Escherichia coli with editing-deficient versus wild-type isoleucyl-tRNA synthetase, clpB deletion background, no supplement

This compares Escherichia coli expressing an editing-deficient isoleucyl-tRNA synthetase (IleRS) with cells expressing the wild-type enzyme. Both strains lack the disaggregase ClpB and were grown without added amino acids. Without editing, IleRS can charge isoleucine tRNA with valine made by the cell, so some isoleucine positions in proteins receive valine.

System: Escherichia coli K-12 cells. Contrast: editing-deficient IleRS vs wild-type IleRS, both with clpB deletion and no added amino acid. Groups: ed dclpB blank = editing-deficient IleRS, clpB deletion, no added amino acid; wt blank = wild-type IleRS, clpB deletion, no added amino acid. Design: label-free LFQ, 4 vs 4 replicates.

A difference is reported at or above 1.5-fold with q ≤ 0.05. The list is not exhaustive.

Of 2032 proteins compared, 14 were higher and 10 lower in “ed dclpB blank” than in “wt blank”.

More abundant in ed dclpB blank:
Gene name	Fold	q
rspA	13-fold	0.0002
rspB	11-fold	0.002
uxuB	3-fold	0.0003
ibpA	2.5-fold	0.002
nanA	2.3-fold	0.0005
ispH	1.8-fold	0.004
mqo	1.7-fold	0.002
ileS	1.7-fold	0.001
fkpB	1.7-fold	0.01
pspA	1.6-fold	0.006
oppD	1.5-fold	0.03
uxuA	1.5-fold	0.03
htpG	1.5-fold	0.008
ybhF	1.5-fold	0.02

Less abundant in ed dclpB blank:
Gene name	Fold	q
mdtF	2.8-fold	0.006
gadA	2.7-fold	0.002
gadC	2.4-fold	0.002
gadB	2.3-fold	0.02
mdtE	2.2-fold	0.002
glsA1	2.2-fold	0.002
hdeD	2.2-fold	0.04
slp	1.9-fold	0.03
tyrA	1.8-fold	0.002
appA	1.6-fold	0.04

The largest increases are in the starvation-sensing proteins RspA and RspB. Smaller rises are seen in the heat shock proteins IbpA and HtpG and in IleRS itself. Acid-resistance proteins (GadA, GadB, GadC, HdeD, glutaminase GlsA1) and the MdtEF efflux pump are lower in the editing-deficient strain.